ACSS3 (Acyl-CoA synthetase short-chain family member 3, mitochondrial), Homo sapiens

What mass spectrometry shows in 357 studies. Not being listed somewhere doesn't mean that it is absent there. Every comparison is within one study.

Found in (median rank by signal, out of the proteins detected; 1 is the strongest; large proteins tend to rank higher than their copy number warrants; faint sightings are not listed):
  kidney cortex: rank 420 of 4600 (2 studies, 410 to 420)
  Huh7 cells (Homo sapiens with MERS coronavirus): rank 540 of 6900 (1 study)
  kidney tubulointerstitium: rank 600 of 6800 (1 study)
  C3A cells: rank 450 of 3400 (1 study)
  Huh7 cells (Homo sapiens with SARS coronavirus): rank 610 of 6500 (1 study)
  HepAD38 cells: rank 530 of 4400 (1 study)
  hepatocytes: rank 500 of 3500 (7 studies, 410 to 840)
  liver spheroids: rank 520 of 3700 (2 studies, 380 to 660)
  HepG2 cells: rank 750 of 6200 (19 studies, middle half 460 to 900)
  interventricular septum: rank 710 of 5400 (1 study)
  synovial membrane: rank 820 of 7000 (1 study)
  metastatic pancreatic ductal adenocarcinoma tumor: rank 820 of 7000 (1 study)
  Huh7 cells (Homo sapiens with Severe acute respiratory syndrome coronavirus 2): rank 870 of 7600 (1 study)
  hepatocyte spheroids: rank 580 of 3200 (3 studies, 550 to 580)
  primary hepatocytes: rank 720 of 4900 (3 studies, 650 to 850)
  hepatocyte-like cells: rank 590 of 3300 (1 study)
  liver: rank 730 of 4700 (20 studies, middle half 580 to 920)
  kidney: rank 680 of 3000 (9 studies, middle half 530 to 800)
  WM239A cells: rank 1100 of 7200 (1 study)
  temporal artery: rank 860 of 4200 (1 study)
  valve interstitial cells: rank 1200 of 7600 (1 study)
  VL-17A cells: rank 1100 of 6100 (1 study)
  kidney tubules: rank 970 of 5000 (1 study)
  adrenal medulla: rank 700 of 2400 (1 study)
  MCF7 and T47D cells: rank 1300 of 7400 (1 study)
  induced hepatocytes: rank 1100 of 5900 (1 study)
  heart left ventricle: rank 960 of 4300 (4 studies, 700 to 1600)
  iris: rank 820 of 2800 (1 study)
  adrenal gland: rank 1300 of 6300 (3 studies, 540 to 3400)
  astrocytes: rank 1200 of 5600 (1 study)
  frontal cortex: rank 1300 of 5500 (2 studies, 740 to 1800)
  differentiated neural progenitor cells: rank 1300 of 5900 (1 study)
  liver microtissues: rank 650 of 1300 (1 study)
  HepaRG cells: rank 850 of 2200 (3 studies, 780 to 900)
  adipocytes: rank 1100 of 3700 (2 studies, 670 to 1600)
  synovial fibroblasts: rank 1400 of 6000 (1 study)
  occipital artery: rank 1200 of 4200 (1 study)
  ReN-derived astrocytes: rank 920 of 2300 (1 study)
  astrocytes (Homo sapiens with Human immunodeficiency virus 1 with Severe acute respiratory syndrome coronavirus 2): rank 1400 of 5600 (1 study)
  astrocytes (Homo sapiens with Severe acute respiratory syndrome coronavirus 2): rank 1500 of 5600 (1 study)
  right atrium: rank 1400 of 5200 (2 studies, 1400 to 1500)
  right ventricle myocardium: rank 1000 of 2600 (1 study)
  MCF7-TR cells: rank 1200 of 3100 (1 study)
  blastocyst: rank 1600 of 5800 (1 study)
  left atrium: rank 1600 of 5300 (1 study)
  DAOY cells: rank 1900 of 7000 (1 study)
  left ventricle: rank 1600 of 5000 (5 studies, 1100 to 1900)
  Huh7 cells: rank 2100 of 7600 (7 studies, 640 to 2900)
  Huh-7 Lunet cells: rank 1300 of 2700 (1 study)
  subcutaneous adipose tissue: rank 1500 of 3900 (3 studies, 790 to 2100)
  visceral adipose tissue: rank 1200 of 2400 (2 studies, 890 to 1500)
  Hep3B2.1-7 cells: rank 2000 of 6600 (1 study)
  glioblastoma primary cells: rank 1400 of 3200 (1 study)
  prefrontal cortex: rank 2300 of 8500 (1 study)
  2-cell embryo: rank 1900 of 6100 (1 study)
  germinal vesicle oocytes: rank 1900 of 6000 (1 study)
  hepatic progenitor cells: rank 1500 of 3400 (1 study)
  diffuse intrinsic pontine glioma cells: rank 1500 of 3300 (1 study)
  testis: rank 1900 of 5700 (1 study)
  H4 cells: rank 1900 of 5100 (1 study)
  cardiac organoids: rank 1900 of 5200 (2 studies, 1200 to 2700)
  iPSC-derived cardiac cells: rank 2200 of 6800 (1 study)
  myocardium: rank 2100 of 6000 (1 study)
  heart: rank 1800 of 4300 (2 studies, 1300 to 2200)
  white matter: rank 2000 of 5200 (2 studies, 1600 to 2400)
  left ventricle myocardium: rank 1500 of 2700 (2 studies, 1100 to 1800)
  left atrial appendage: rank 1300 of 2200 (1 study)
  stem cell-derived islets: rank 1900 of 4700 (1 study)
  thoracic aorta: rank 2300 of 6800 (1 study)
  olfactory bulb: rank 1600 of 3000 (2 studies)
  iPSC-derived cardiomyocytes: rank 2300 of 6400 (4 studies, 1800 to 3200)
  pancreatic islets: rank 2000 of 4700 (1 study)
  MCF-7 cells: rank 2200 of 5900 (19 studies, middle half 1600 to 2700)
  middle temporal gyrus: rank 1700 of 3200 (1 study)
  osteoblasts: rank 2500 of 7100 (1 study)
  meninges: rank 1600 of 2800 (2 studies, 1200 to 1900)
  cerebral cortex: rank 2200 of 5500 (4 studies, 1800 to 2900)
  SK-MEL-2 cells: rank 2400 of 6600 (1 study)
  cultured adipocytes: rank 2300 of 6000 (1 study)
  OVCAR-3 cells: rank 2800 of 8700 (2 studies, 1500 to 4100)
  glioblastoma tumor: rank 1700 of 3100 (1 study)
  anterior lens capsule: rank 2300 of 5500 (1 study)
  293T cells: rank 2700 of 7600 (1 study)
  granulosa cells: rank 2100 of 4600 (3 studies, 1800 to 2400)
  293T cells (Homo sapiens with Severe acute respiratory syndrome coronavirus 2): rank 2700 of 7600 (1 study)
  entorhinal cortex: rank 2100 of 4800 (1 study)
  dorsolateral prefrontal cortex: rank 1600 of 2800 (1 study)
  sensorimotor cortex: rank 1800 of 3200 (1 study)
  metastatic tumor: rank 1400 of 2100 (1 study)
  PEO1 cells: rank 2500 of 6300 (1 study)
  thyroid gland: rank 2000 of 4100 (2 studies, 1700 to 2400)
  proximal tubular epithelial cells: rank 2600 of 6400 (1 study)
  ovarian tumor: rank 2800 of 7300 (3 studies, 1700 to 3200)
  iPSC-derived astrocytes (Homo sapiens with JC polyomavirus): rank 2900 of 7600 (1 study)
  brain: rank 2400 of 5100 (3 studies, 2300 to 3200)
  choroid plexus organoids: rank 2700 of 6300 (1 study)
  breast: rank 2600 of 5900 (3 studies, 1400 to 3000)
  breast tumor: rank 2800 of 6700 (1 study)
  HSMM-C3 cells: rank 2200 of 4100 (1 study)
  MDA-MB-231 cells: rank 2600 of 5900 (14 studies, middle half 1700 to 3100)
  SaOS-2 cells: rank 2500 of 5400 (2 studies, 1700 to 3300)
  brainstem: rank 2200 of 4000 (1 study)
  1321N1 cells: rank 3600 of 11000 (1 study)
  cerebellum: rank 2100 of 3800 (1 study)
  craniopharyngioma: rank 2100 of 3600 (1 study)
  nasal epithelium ALI culture: rank 2300 of 4300 (1 study)
  RH36 cells: rank 2300 of 4300 (1 study)
  mesenchymal stem cells: rank 2800 of 6300 (1 study)
  glioblastoma cells: rank 3000 of 6800 (4 studies, 1100 to 4800)
  right atrial appendage: rank 2300 of 3900 (1 study)
  intestinal organoid monolayers (Homo sapiens with microbial community): rank 2900 of 6300 (1 study)
  iPSC-derived myoblasts: rank 2800 of 5700 (1 study)
  skeletal muscle: rank 2500 of 4700 (3 studies, 1400 to 3000)
  nasal epithelium ALI culture (Homo sapiens with Severe acute respiratory syndrome coronavirus 2): rank 2400 of 4300 (1 study)
  Ishikawa cells: rank 3100 of 6800 (1 study)
  kidney tubular epithelial cells: rank 3600 of 9200 (1 study)
  bone marrow mesenchymal stromal cells: rank 2900 of 5800 (1 study)
  iPSC-derived dopaminergic neurons: rank 3500 of 8800 (1 study)
  perirhinal cortex: rank 2600 of 4900 (1 study)
  hippocampus: rank 2700 of 5000 (2 studies, 2500 to 2900)
  olfactory mucosa: rank 2200 of 3300 (1 study)
  induced pluripotent stem cells: rank 3400 of 7700 (13 studies, middle half 2900 to 4500)
  ovary: rank 2300 of 3600 (2 studies, 1500 to 3200)
  cerebral organoids: rank 3100 of 6500 (6 studies, 1300 to 5000)
  iPSC-derived astrocytes: rank 3200 of 6800 (4 studies, 600 to 4100)
  embryonic stem cells: rank 3300 of 7200 (5 studies, 2800 to 3800)
  liver metastasis: rank 3300 of 7000 (1 study)
  lentoid bodies: rank 3700 of 8700 (1 study)
  HLE-B3 cells: rank 2700 of 4600 (1 study)
  substantia nigra: rank 2800 of 5000 (2 studies, 2700 to 2900)
  hESC-derived organoids: rank 3400 of 7200 (1 study)
  stem cell-derived cerebral organoids: rank 3000 of 5600 (1 study)
  induced neurons: rank 3500 of 7600 (3 studies, 3500 to 5600)
  exocrine pancreas parenchyma: rank 3100 of 5900 (1 study)
  kidney organoids: rank 2700 of 4200 (1 study)
  mesangial cells: rank 3400 of 6800 (1 study)
  HEK293A cells: rank 2800 of 4400 (1 study)
  occipital cortex: rank 2600 of 3800 (1 study)
  Hs 578T cells: rank 3100 of 5500 (1 study)
  intestinal organoid monolayers: rank 3300 of 6300 (1 study)
  U2OS cells: rank 3400 of 6700 (7 studies, 2400 to 5300)
  temporal cortex: rank 3100 of 5300 (1 study)
  iPS cells: rank 3500 of 6700 (2 studies, 2100 to 4800)
  high-grade glioma: rank 2900 of 4600 (1 study)
  dentate gyrus: rank 3000 of 4900 (1 study)
  dermal fibroblasts: rank 3700 of 7500 (2 studies, 3100 to 4400)
  giant cell tumor of bone cells: rank 3600 of 7000 (1 study)
  Ewing sarcoma cells: rank 3700 of 7300 (1 study)
  U-87 MG cells: rank 3700 of 7400 (3 studies, 2000 to 5500)
  iPSC-derived endothelial cells: rank 3600 of 6700 (1 study)
  T47D cells: rank 3000 of 4800 (3 studies, 2600 to 3900)
  HEK293T cells: rank 3600 of 6800 (6 studies, 2000 to 5000)
  CaOV3 cells: rank 3100 of 5000 (1 study)
  pancreatic duct-like organoids: rank 3200 of 5200 (2 studies, 2200 to 4100)
  U251 cells: rank 3300 of 5400 (1 study)
  lung: rank 3200 of 5300 (6 studies, 1500 to 5000)
  CA1 region of hippocampus: rank 3300 of 5300 (1 study)
  SNU-423 cells: rank 3700 of 6600 (1 study)
  LM2 cells: rank 3900 of 7400 (1 study)
  mammary epithelial and breast cancer cell lines: rank 3000 of 4300 (1 study)
  iPSC-derived cardiomyocyte differentiation culture: rank 3000 of 4400 (1 study)
  iPSC-derived midbrain progenitor cells: rank 3800 of 6700 (1 study)
  HEK293T cells (Homo sapiens with Severe acute respiratory syndrome coronavirus 2): rank 3400 of 5200 (1 study)
  RD cells: rank 4100 of 7700 (2 studies, 3400 to 4800)
  exocrine pancreas: rank 3800 of 6700 (1 study)
  pancreatic tumor: rank 4200 of 8200 (2 studies, 3300 to 5100)
  cortical organoids: rank 3200 of 4800 (1 study)
  1BR3-hTERT cells: rank 4000 of 7400 (1 study)
  HUVEC: rank 3600 of 6000 (1 study)
  SK-MEL-28 cells: rank 4900 of 11000 (1 study)
  iPSC-derived retinal pigment epithelium: rank 4100 of 7600 (1 study)
  MRC-5 cells: rank 3700 of 5900 (1 study)
  hepatic stellate cells: rank 3900 of 6400 (1 study)
  A375 cells: rank 4000 of 6900 (4 studies, 2600 to 5500)
  skin: rank 3600 of 5400 (1 study)
  DKFZ-BT66 cells: rank 3700 of 5700 (1 study)
  SK-BR-3 cells: rank 3700 of 5600 (1 study)
  foreskin fibroblasts: rank 4700 of 9000 (1 study)
  retinal pigment epithelium: rank 4300 of 7100 (1 study)
  iPSC-derived neurons: rank 4100 of 6300 (2 studies, 3100 to 5100)
  MRC-5 cells (Homo sapiens with Simian adenovirus Y25 with Severe acute respiratory syndrome coronavirus 2): rank 4000 of 5900 (1 study)
  T-REx-293 cells: rank 5000 of 8900 (1 study)
  pancreatic neuroendocrine neoplasm: rank 4500 of 7000 (1 study)
  RKO cells: rank 4700 of 7300 (1 study)
  bone marrow mesenchymal stem cells: rank 4600 of 7100 (1 study)
  midbrain organoids: rank 4400 of 6300 (1 study)
  osteosarcoma cells: rank 4700 of 7100 (1 study)
  iPSC-derived midbrain dopaminergic neurons: rank 4600 of 6800 (2 studies, 4300 to 5000)
  Flp-In T-REx 293 cells: rank 5200 of 8300 (1 study)
  iPSC-derived neural cells: rank 5200 of 8300 (1 study)
  embryoid bodies: rank 4800 of 7200 (1 study)
  medulloblastoma: rank 4900 of 7200 (1 study)
  renal proximal tubular epithelial cells: rank 5100 of 7500 (1 study)
  renal proximal tubular epithelial cells (Homo sapiens with BK polyomavirus): rank 5200 of 7500 (1 study)
  HEK293 cells: rank 5700 of 8900 (2 studies, 5500 to 6000)
  IMR-90 cells: rank 5600 of 8500 (1 study)
  LS180 cells: rank 7300 of 11000 (1 study)
  MDA-MB-468 cells: rank 7500 of 11000 (1 study)

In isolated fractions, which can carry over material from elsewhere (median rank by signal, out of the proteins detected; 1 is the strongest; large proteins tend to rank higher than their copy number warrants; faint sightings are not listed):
  HepG2 cells, mitochondria: rank 170 of 1700 (1 study)
  liver, mitochondria: rank 110 of 520 (1 study)
  liver, low-speed pellet: rank 420 of 3600 (1 study)
  spinal cord, synaptoneurosomes: rank 900 of 5500 (1 study)
  Huh7 cells, cytoplasm: rank 1200 of 5700 (1 study)
  angular gyrus, sarkosyl-insoluble fraction: rank 1800 of 7500 (1 study)
  engineered vascular tissue, soluble extract: rank 2400 of 8100 (1 study)

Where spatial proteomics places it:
  mitochondrion: U2OS cells, Flp-In 293 cells, MRC-5 cells, fibroblasts, HFFF2 cells, liver, HEK293 cells, SGBS adipocytes

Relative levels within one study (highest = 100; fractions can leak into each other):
  central nervous system cancer cell lines 100, liver cancer cell lines 99, bone cancer cell lines 72, thyroid cancer cells 59, down to biliary tract cancer cell lines 8
  SK-BR-3 cells 100, LCC2 cells 92, MCF7 cells 78, HCC70 cells 28, down to HCC1569 cells 23
  MCF7 cells 100, T47D cells 72, HCC1143 cells 24, MDA-MB-157 cells 24, down to SUM149PT cells 17
  HCC1599 cells 100, HCC2157 cells 95, MDA-MB-231 cells 40, MDA-MB-453 cells 28, down to BT-549 cells 27
  embryoid bodies 100, embryonic stem cells 70, foreskin fibroblasts 57
  induced pluripotent stem cells 100, iPSC-derived endothelial cells 18, HUVEC 16
  adipocytes 100, white adipose tissue 52, stromal vascular fraction 24
  HepG2 cells 100, Hep3B cells 41, PLC/PRF/5 cells 23, Huh7 cells 20, down to HLF cells 1
  SK-MEL-2 cells 100, MCF7 cells 32
  HepG2 cells 100, Jurkat cells 1, U2OS cells 1, RKO cells 1, down to K562 cells 1
  fractions of MDA-MB-231 cells: motile vesicles 100, blebbisomes 38, small extracellular vesicles 15, large extracellular vesicles 8

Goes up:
  human 1BR3-hTERT immortalized fibroblasts; 6 Gy irradiation (48 h) vs untreated, in PBRM1 knockout cells: 2× (n=2)
  brain tissue from human donors; c9+FTLD-TDP vs healthy control: 1.5× (n=10)
  human Daoy medulloblastoma cells; LIN28B siRNA vs non-targeting control siRNA: 1.6× (n=3)
  normal human dermal fibroblasts cultured in vitro; conversion into adipocyte-like cells vs non-converted fibroblasts: 6.1× (n=6)
  human neocortex-derived neuroepithelial stem cell cultures; 60 days of differentiation vs undifferentiated stem cells: 4.8× (n=3)
  human neocortex-derived neuroepithelial stem cell cultures; 90 days of differentiation vs undifferentiated stem cells: 5.1× (n=3)
  human neocortex-derived neuroepithelial stem cell cultures; 120 days of differentiation vs undifferentiated stem cells: 2.6× (n=2)
  adipocytes differentiated in culture from stromal vascular fraction cells of human subcutaneous adipose tissue; rosiglitazone vs solvent control: 2.3× (n=7)
  embryoid bodies differentiated from human HS980 embryonic stem cells vs human HS980 embryonic stem cells; embryoid body differentiation vs undifferentiated stem cells: 1.4× (n=3)
  patient-derived GNS166 glioma stem cells cultured as adherent neural stem cell cultures; 5 µM FRB44 vs untreated: 1.6× (n=4)
  human HEK293 wild-type cells; hypoxia (1% O2, 1 week) vs normoxia (21% O2): 3.3× (n=3)
  human HEK293T cells; chronic heat stress 39 °C for 1 day vs 37 °C, wild type: 1.6× (n=3)
  human HEK293T cells; chronic heat stress 39 °C for 4 days vs 37 °C, wild type: 1.8× (n=3)
  human Hep3B hepatoma cells with endogenous PNPLA3 (HiBiT-tagged); PNPLA3-I148M vs wild-type PNPLA3: 1.8× (n=8)
  human Hep3B hepatoma cells with endogenous PNPLA3 (HiBiT-tagged); PNPLA3-I148M vs wild-type PNPLA3, both treated with oleic acid for 16 h: 1.5× (n=8)
  3D spheroids of primary human hepatocytes; serum-free substitute vs fetal bovine serum at seeding, 2 weeks culture: 1.5× (n=4)
  proliferative early-passage human IMR90 lung fibroblasts; serum starvation (0.01% FBS, 1 day) vs complete medium: 1.8× (n=3)
  induced hepatocytes differentiated from human iPSCs in culture vs human induced pluripotent stem cells; induced hepatocytes vs iPSCs, both control: 4.7× (n=5)
  H9 human embryonic stem cells differentiating into induced neurons by NGN2 induction; day 2 vs day 0 of neuronal differentiation: 1.5× (n=2)
  H9 human embryonic stem cells differentiating into induced neurons by NGN2 induction; day 4 vs day 0 of neuronal differentiation: 1.7× (n=2)
  H9 human embryonic stem cells differentiating into induced neurons by NGN2 induction; day 6 vs day 0 of neuronal differentiation: 1.5× (n=2)
  H9 human embryonic stem cells differentiating into induced neurons by NGN2 induction; day 8 vs day 0 of neuronal differentiation: 1.5× (n=2)
  human induced pluripotent stem cells differentiated into keratinocytes in culture; day 17 of differentiation vs day 0: 2.2× (n=5)
  human KOLF2.1J iPSCs differentiated into neurons in culture; day 3 of neuronal differentiation vs undifferentiated iPSCs: 1.5× (n=5)
  human NGN3-inducible iPSC-derived neurons (NGN3m line) differentiated in culture; day 3 vs day 0 of doxycycline-induced NGN3 differentiation: 1.6× (n=3)
  human NGN3-inducible iPSC-derived neurons (NGN3m line) differentiated in culture; day 5 vs day 0 of doxycycline-induced NGN3 differentiation: 1.7× (n=3)
  human Ff-I01 iPSCs differentiated into hepatocyte-like cells in 2D culture; day 4 of differentiation vs day 0 iPSCs: 2.2× (n=2)
  human Ff-I01 iPSCs differentiated into hepatocyte-like cells in 2D culture; day 7 of differentiation vs day 0 iPSCs: 1.9× (n=3)
  human Ff-I01 iPSCs differentiated into hepatocyte-like cells in 2D culture; day 9 of differentiation vs day 0 iPSCs: 1.5× (n=3)
  human Ff-I01 iPSCs differentiated into hepatocyte-like cells in 2D culture; day 11 of differentiation vs day 0 iPSCs: 2.2× (n=3); this study has 3 more such comparisons
  human K562 chronic myeloid leukemia cells and their imatinib-resistant derivative ImR; imatinib-resistant ImR vs parental K562, both drug-free: 6× (n=4)
  adjacent non-tumour kidney tissue from patients with chromophobe renal cell carcinoma; chromophobe renal cell carcinoma tumour vs adjacent healthy kidney tissue: 2.9× (n=10)
  kidney organoids differentiated from human induced pluripotent stem cells; day 34 vs day 22 of differentiation: 2.4× (n=3)
  fresh-frozen tumour tissue from patients with liver or bile duct cancers; hepatocellular carcinoma vs intrahepatic cholangiocarcinoma on normal liver: 8.5× (n=6)
  human MCF-7 breast cancer cells FACS-sorted from 3D spheroids; co-culture with neural progenitor cells vs spheroids alone: 2× (n=4)
  human MDA-MB-231 breast cancer cells; palbociclib (7 days) vs DMSO, in serum-containing medium: 1.9× (n=2)
  human MDA-MB-231 breast cancer cells; palbociclib (7 days) vs DMSO, serum-free medium for the last 24 h: 1.7× (n=3)
  human MHH-ES-1 Ewing sarcoma cells with doxycycline-inducible EWSR1-FLI1 shRNA; doxycycline-induced EWSR1-FLI1 knockdown vs untreated: 1.9× (n=3)
  human RPE1 cells arrested in G1 with palbociclib; palbociclib 6 days vs 2 days: 1.7× (n=3)
  vastus lateralis skeletal muscle of adult men; long-term endurance training vs untrained, in men: 1.3× (n=9)
  laser-microdissected grey matter of temporal cortex from human post-mortem brain; semantic dementia vs non-demented controls: 1.8× (n=22)
  post-mortem middle temporal lobe grey matter from human donors; early-onset Alzheimer's disease vs age-matched cognitively unimpaired younger controls: 1.6× (n=11)
  PMA-differentiated human THP-1 macrophages; MVA infection (12 h) vs mock-infected (12 h): 1.6× (n=2)
  PMA-differentiated human THP-1 macrophages; MVA infection with cytosine arabinoside (12 h) vs mock-infected (12 h): 1.7× (n=2)
  human naive pluripotent stem cells differentiated in 2D culture toward trophectoderm; 2% DMSO vs N2B27 medium without DMSO: 1.7×

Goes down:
  human C3A hepatocellular carcinoma cells; 3D culture vs 2D culture: 2.2× (n=3)
  human cerebral organoids derived from stem cells; day 70 vs day 0 of differentiation: 1.4× (n=4)
  10-week cortical organoids differentiated from human induced pluripotent stem cells vs human induced pluripotent stem cells (UCLiOO017-A-1 line); cortical organoids (IDMA medium) vs undifferentiated iPSCs: quantified only in iPSC (n=3)
  microdissected parenchymal regions of pancreas from pancreatic ductal adenocarcinoma patients; neoplastic parenchyma vs histologically healthy acinar parenchyma: 5.8× (n=9)
  immature hepatocytes (day 16 of differentiation) derived from human embryonic stem cells; HNF4A DNA-binding domain deletion vs wild type, at day 16: 3.1× (n=4)
  human iPSC-derived cardiomyocytes; day 60 vs day 5 of maturation, wild type: 2.3× (n=3)
  human iPSC-derived cardiomyocytes; day 60 vs day 5 of maturation, cTnC D65A mutant: 3.3× (n=3)
  human iPSC-derived endothelial cells vs human induced pluripotent stem cells; iPSC-derived endothelial cells (day 21) vs undifferentiated iPSCs: 5.2× (n=3)
  human induced pluripotent stem cells differentiated into keratinocytes in culture; passage 0 vs day 17 of differentiation: 4.4× (n=5)
  left ventricular myocardial tissue of human adults; aortic valve stenosis vs mitral valve regurgitation: 1.6× (n=17)
  liver tissue from patients with hepatocellular carcinoma; hepatocellular carcinoma tumor vs adjacent non-tumor tissue: 2.4× (n=124)
  liver tissue of hepatocellular carcinoma patients; hepatocellular carcinoma tumor vs matched adjacent non-tumor tissue: 2.5× (n=8)
  formalin-fixed paraffin-embedded liver tissue from patients with hepatocellular carcinoma; lymphocyte-rich hepatocellular carcinoma vs adjacent normal tissue: 1.6× (n=13)
  lung tissue of non-small cell lung cancer patients; lung tumor vs normal tumor-adjacent tissue: 2.7× (n=25)
  pancreatic cells differentiated in vitro from human embryonic stem cell line HUES8; day 59 duct-like organoids vs day 13 pancreatic progenitors: 1.9× (n=3)
  human induced pluripotent stem cell-derived retinal pigment epithelium monolayers; 48 h after enzymatic dissociation vs undissociated monolayer: 1.5× (n=3)
  right ventricular myocardium of human hearts; HFrEF without right ventricular dysfunction vs non-failing donor hearts: 1.5× (n=10)
  right ventricular myocardium of human hearts; HFrEF with right ventricular dysfunction vs non-failing donor hearts: 2× (n=10)
  in vitro differentiated human SGBS adipocytes; rosiglitazone vs DMSO (8 days): 2× (n=3)
  in vitro differentiated human SGBS adipocytes; 10 µM TBBPS vs DMSO (8 days): 1.7× (n=4)

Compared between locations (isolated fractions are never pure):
  Homo sapiens; primary adipocytes vs stromal vascular fraction: 3.8× higher (n=7)
  extracellular vesicles isolated by density gradient from postmortem brain tissue of individuals with Alzheimer's disease; density fraction 4 (endo-lysosomal-enriched EVs) vs fraction 1 (plasma membrane-enriched EVs): 2.2× lower (n=8)
  Homo sapiens; foreskin fibroblasts vs H9 embryonic stem cells: 1.4× lower (n=3)
  Homo sapiens; hepatic stellate cells vs hepatocytes: 250× lower (n=3)
  Homo sapiens; Huh-7 Lunet hepatoma cells vs HEK293 cells: quantified only in Huh-7 Lunet (n=4)
  Homo sapiens; HUVECs vs iPSCs: 5.1× lower (n=3)
  Homo sapiens; liver sinusoidal endothelial cells vs hepatocytes: 1500× lower (n=3)
  extracellular vesicles from human MDA-MB-231 breast cancer cells; MoVes vs small EVs: 6.6× higher (n=3)
  human neural stem cells; nucleus vs whole cell input: 1.9× lower (n=4)
  human neural stem cells; nucleus vs cytosol: 2× lower (n=4)
  Homo sapiens; fibroblast-like synoviocytes vs mesenchymal stromal cells: 3.5× higher (n=5)
  Homo sapiens; whole adipose tissue vs stromal vascular fraction: 2.2× higher (n=7)